# Interaction partners of IFT140 L440P compared with wild-type IFT140 in human HEK293 cells

IFT140 belongs to the IFT-A complex, the retrograde intraflagellar transport machinery of cilia, and mutations in it underlie a spectrum of ciliopathies. N-terminally Strep/Flag-tagged IFT140, either wild type or carrying the L440P substitution, was stably expressed in HEK293 cells. Each was affinity-purified to identify the proteins bound to it.

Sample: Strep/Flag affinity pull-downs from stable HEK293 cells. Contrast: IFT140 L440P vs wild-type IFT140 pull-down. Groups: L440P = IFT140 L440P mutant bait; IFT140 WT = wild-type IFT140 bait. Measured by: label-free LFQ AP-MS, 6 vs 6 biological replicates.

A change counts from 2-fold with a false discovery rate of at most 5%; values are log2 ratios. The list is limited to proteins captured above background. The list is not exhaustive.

Of 2341 proteins compared, none was higher and 4 lower in “L440P” than in “IFT140 WT”.

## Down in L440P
- WDR35 [Q9P2L0] [-4.5, 5/5 agree, q=0.0007]
- TTC21B [Q7Z4L5] [-3.4, 6/6 agree, q=0.0004]
- IFT122 [Q9HBG6] [-3.1, 6/6 agree, q=0.01]
- WDR19 [Q8NEZ3] [-2.6, 6/6 agree, q=0.002]

All four proteins that fall with the mutant bait are IFT-A components: WDR35, TTC21B, IFT122 and WDR19. WDR35 is down more than twentyfold, suggesting that the L440P substitution strongly impairs assembly of the complex.